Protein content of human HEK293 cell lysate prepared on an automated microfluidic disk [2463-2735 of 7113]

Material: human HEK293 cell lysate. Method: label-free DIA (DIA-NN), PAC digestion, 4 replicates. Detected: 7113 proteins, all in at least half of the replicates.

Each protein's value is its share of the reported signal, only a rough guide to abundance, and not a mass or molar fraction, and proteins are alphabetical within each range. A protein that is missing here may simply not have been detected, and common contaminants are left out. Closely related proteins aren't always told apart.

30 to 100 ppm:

* AARSD1
* ABHD16A
* ABI1
* ACOT9
* ADK
* ADO
* AFTPH
* AGFG1
* AHCYL1
* ANAPC10
* ANK2
* AP1S1
* ARFGAP2
* ARFGAP3
* ARG2
* ARID1A
* ARPIN
* ASPH
* ATAD3B
* ATL2
* ATP2B1
* ATP6V0A1
* AUP1
* BCKDHA
* CCDC22
* CCDC85C
* CCDC9
* CD2AP
* CDC27
* CDK9
* CHD1L
* CIAO1
* CISD1
* CLASP2
* CLP1
* CMAS
* CMBL
* CNBP
* COA7
* COG7
* COPG2
* COPS7B
* CPSF3
* CPT2
* CSNK1A1
* CSTF3
* CTR9
* CTSB
* CWC27
* DCAF13
* DCAKD
* DDX50
* DECR1
* DNAJB4
* DUS3L
* DUSP3
* DUSP9
* DYNC1LI2
* DYNLT1
* ELOA
* EMC4
* ERAL1
* ERI3
* ESYT2
* ETFDH
* EXOSC2
* EYA3
* FAHD2A
* FAM98A
* FLII
* FMR1
* FOXK2
* GAMT
* GFUS
* GGA1
* GINS4
* GLRX5
* GLYR1
* GMFB
* GMNN
* GMPR2
* GNAI2
* GNE
* GNS
* GOLGA1
* GPX1
* GPX8
* GSK3B
* GTF2A2
* GTF2B
* HAUS8
* HLA-A
* HMGCS1
* HNRNPLL
* IAH1
* IBA57
* INCENP
* INTS3
* INTS7
* IQGAP2
* IRGQ
* IWS1
* JMJD6
* JUP
* KBTBD6
* KHDC4
* KHDRBS3
* KIF4A
* KIF5C
* KNOP1
* LAMTOR1
* LAMTOR4
* LLPH
* LYRM7
* LZIC
* MAD1L1
* MAGED1
* MAPRE2
* MEPCE
* MICALL1
* MINDY3
* MMS19
* MPRIP
* MRGBP
* MRPL18
* MRPL2
* MRPL42
* MRPS24
* MTARC1
* MTOR
* MYO18A
* MYO1C
* MYO6
* NAPA
* NDUFA7
* NDUFA9
* NDUFAB1
* NDUFAF3
* NHSL1
* NME3
* NOL10
* NPC2
* NT5DC1
* NUCB1
* NUDT11
* NUDT16
* NUP35
* NUP37
* NUP54
* NUP58
* NUP85
* OTUD6B
* OXA1L
* P4HA2
* PAAF1
* PAF1
* PAK1
* PARN
* PATL1
* PAXX
* PC
* PCCA
* PCYT1A
* PDCL
* PDE6D
* PDS5B
* PDXDC1
* PEX19
* PHC2
* PIK3C2A
* PIP4K2A
* PIR
* PITHD1
* PLOD3
* PMM2
* PMVK
* POLD2
* POLD3
* POLR1E
* POLR3F
* POP1
* PPA2
* PPAN
* PPHLN1
* PPIG
* PPM1B
* PPP1R10
* PPP2R5D
* PPP4C
* PRC1
* PRIM2
* PRRC2B
* PSMG3
* PTPN1
* PYGB
* QRICH1
* RAB14
* RAB3GAP2
* RAB9A
* RABGGTB
* RFX5
* RHEB
* RIC8A
* RNASEH2B
* RNASEH2C
* RNF113A
* RNF181
* RNF20
* RPF2
* RPP25L
* RPS19BP1
* RUFY2
* SCAF8
* SCAMP4
* SCG3
* SCLY
* SCO2
* SEC13
* SEC23B
* SEC63
* SEPTIN6
* SESN2
* SF3B5
* SGPL1
* SHMT1
* SLC12A2
* SLC25A12
* SLC39A10
* SMAP2
* SPNS1
* SRCAP
* STRN
* STXBP2
* SYNGR1
* TANK
* TBCD
* TFB1M
* TFIP11
* TIMM23
* TJP1
* TLE4
* TMEM70
* TOLLIP
* TPD52
* TRAPPC1
* TRIM25
* TRIP13
* TRRAP
* TRUB1
* TSC22D4
* TSG101
* TTC27
* TUT7
* TXLNG
* TXNRD2
* TYW5
* UBAP2
* UBE2A
* UBE2D1
* UBQLN1
* URB1
* VASP
* VCPIP1
* VPS36
* WTAP
* XPNPEP3
* XPO7
* YARS2
* YIPF5
* ZCCHC3
* ZNF598
* ZNF622
* ZW10